Title: Geminin (geminin), Drosophila melanogaster

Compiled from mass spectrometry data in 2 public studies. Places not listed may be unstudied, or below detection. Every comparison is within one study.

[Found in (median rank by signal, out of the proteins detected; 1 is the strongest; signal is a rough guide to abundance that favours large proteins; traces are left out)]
S2R+ cells: no. 1800 of 4200 (1 study)

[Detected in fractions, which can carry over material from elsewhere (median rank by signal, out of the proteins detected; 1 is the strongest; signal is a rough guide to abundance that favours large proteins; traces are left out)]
L2-4 cells, final pellet: no. 870 of 3300 (1 study)

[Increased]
Fl(2)d knockdown vs lacZ control knockdown — Drosophila S2R+ cells — 1.7-fold (n=4)